# Metabolite changes in human small airway epithelial cells 15 hours after hMPV infection

Human small airway epithelial cells were put in basal medium without growth factors and then infected with human metapneumovirus at a multiplicity of infection of 3. Cells harvested 15 hours after infection are compared with cells harvested at the time of infection. Small organic acids and amino acids of central carbon metabolism were measured by gas chromatography–mass spectrometry.

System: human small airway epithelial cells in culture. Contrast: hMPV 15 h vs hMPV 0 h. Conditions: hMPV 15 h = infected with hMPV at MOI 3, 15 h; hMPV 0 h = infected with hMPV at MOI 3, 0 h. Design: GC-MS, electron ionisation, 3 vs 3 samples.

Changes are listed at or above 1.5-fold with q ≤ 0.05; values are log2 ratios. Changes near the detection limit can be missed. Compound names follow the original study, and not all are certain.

Of 7 compounds tested, 1 was higher and 1 lower in “hMPV 15 h” than in “hMPV 0 h”.

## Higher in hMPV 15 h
compound	log2 ratio	q
Lactic acid	+3.2	4e-05

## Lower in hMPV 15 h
name	log2 ratio	q
Aspartic acid	-0.7	0.006

Lactate is the dominant change, which fits a shift toward glycolysis as infection proceeds. Cells infected with RSV show a similar rise at the same time point. The baseline is the 0 h infected sample and not a time-matched mock, so some of the change may reflect time in culture.